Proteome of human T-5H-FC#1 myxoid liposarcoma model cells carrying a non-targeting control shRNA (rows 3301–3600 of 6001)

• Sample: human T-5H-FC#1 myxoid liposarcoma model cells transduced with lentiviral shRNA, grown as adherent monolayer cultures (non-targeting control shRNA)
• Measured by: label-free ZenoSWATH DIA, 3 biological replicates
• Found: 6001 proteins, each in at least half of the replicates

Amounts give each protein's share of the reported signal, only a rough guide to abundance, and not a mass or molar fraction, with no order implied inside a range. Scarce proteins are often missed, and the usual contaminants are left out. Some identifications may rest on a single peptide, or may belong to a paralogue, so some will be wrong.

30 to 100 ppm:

• ACAP2
• ACTR1B
• AFAP1
• AGO2
• AKAP8
• AKAP8L
• ANKFY1
• ANO10
• APLP2
• ARPIN
• ASAP1
• ATG16L1
• ATP13A1
• BCKDHA
• BOP1
• C14orf119
• C1orf52
• CBX4
• CD55
• CDC20
• CDKN2AIPNL
• CELF2
• CENPB
• CISD1
• CMSS1
• CNIH4
• CNOT9
• COG8
• COL4A2
• COPG2
• COX20
• CSPG4
• CUL4A
• DAP
• DCBLD2
• DESI1
• DHFR
• DNAJB6
• DNAJC1
• DNAJC21
• ECE1
• EIF2B4
• EMC4
• EXOC3
• EXOC5
• FDXR
• FRK
• GALNT12
• GHITM
• GLTP
• GNB4
• GOLPH3
• GOPC
• GSTK1
• GTPBP1
• H2AC21
• HJURP
• HS1BP3
• HSDL1
• HSDL2
• IFI44L
• INIP
• KIF16B
• KIF1B
• KIN
• LCMT1
• MACF1
• MAN2B1
• MBD2
• ME1
• METTL16
• MFSD1
• MGST3
• MMGT1
• MTX1
• NFIC
• NMNAT1
• NOP14
• NR0B2
• OTUD4
• P3H3
• PARP9
• PCK2
• PDLIM2
• PDPR
• PEX11B
• POLR2A
• POLR3C
• POMP
• PPP1R2
• PRCC
• PRPF38B
• PTK7
• RABEP2
• RANBP9
• RHOT2
• RNF213
• SENP3
• SHOC2
• SIN3A
• SIPA1L3
• SKIV2L
• SLC38A2
• SLFN11
• SPRYD7
• SRFBP1
• STK26
• SUGP1
• SYNGR2
• TEX30
• TJAP1
• TRIM32
• TRIP4
• TRIP6
• TXN2
• UBE2E1
• UTP25
• VPS33A
• WASHC4
• WDR33
• WDR55
• WDR6
• WLS
• ZC3HAV1L
• ZFAND6
• ZFP69

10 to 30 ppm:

• ABHD12
• ALG2
• ALG8
• ALKBH5
• ARHGEF18
• ARHGEF7
• ARID1A
• ATP1B1
• B3GLCT
• BABAM2
• BAD
• BAP18
• BCL2L13
• BECN1
• BRD3
• C12orf29
• CANT1
• CDKN2AIP
• CEBPZ
• CHD1L
• CLPB
• CNOT10
• CNOT2
• CNRIP1
• COA4
• COG4
• COL5A2
• COMMD1
• COMMD7
• DHRS4
• DIS3L2
• DNAH9
• DOP1B
• EDC3
• EI24
• ELMO2
• EMC7
• EML2
• EPHX1
• EPS15
• EPS8
• ERCC6L
• ESYT2
• FAM83D
• FAP
• FASTKD2
• FHIP2A
• FKBP15
• FLOT2
• GABARAPL2
• GAK
• GIT2
• GLIPR1
• GLRX2
• GLYR1
• GMDS
• GNA13
• GOLGA4
• GOLM1
• GPATCH8
• GSDME
• GTPBP10
• HELLS
• HIF1AN
• HIRIP3
• HLA-B
• HOMER3
• HSD17B11
• HSPA2
• HTRA2
• INTS3
• ISG20
• KDM2A
• LCLAT1
• LIMD1
• MAPKAPK2
• MECR
• MED14
• MED31
• METTL14
• MGAT1
• MIA2
• MICALL1
• MORF4L1
• MRPL57
• MRTFB
• MTM1
• MTPAP
• MTX2
• MYO1E
• MYO9B
• NAA20
• NDUFB5
• NDUFB7
• NFYB
• NMRAL1
• NOL6
• NSD3
• NUP35
• ORC2
• ORC5
• OSBP2
• OTULIN
• PALS2
• PBXIP1
• PGM2L1
• PHF23
• PHLDA1
• PHPT1
• PI4KA
• PLEKHO2
• PLXNB2
• POLR3F
• POSTN
• PPP6R1
• PROCR
• PTDSS2
• PTS
• RABEP1
• RAPH1
• RBM12B
• RBM6
• RBMS1
• RBMX2
• RELCH
• RHOB
• RILPL1
• RIPK1
• RNF214
• RNF25
• RNF7
• ROCK1
• RPUSD2
• RWDD1
• SCAMP2
• SEPTIN5
• SIL1
• SMAD2
• SMIM12
• SMPD4
• SNAPIN
• SPTLC2
• STAG2
• STARD3NL
• STK11IP
• STX4
• STX8
• SYMPK
• TCEAL4
• TMED1
• TNIP1
• TOR1A
• TRAM1
• TRAPPC5
• TRIM11
• TRIM33
• TRIM44
• TRMT11
• TSC22D4
• TSPAN14
• TSR3
• TSSC4
• TTC9C
• TUBGCP2
• TUSC2
• UBE2J1
• VAMP3
• VAMP7
• VPS18
• VWA8
• WBP4
• WDR45B
• WWTR1
• ZNF598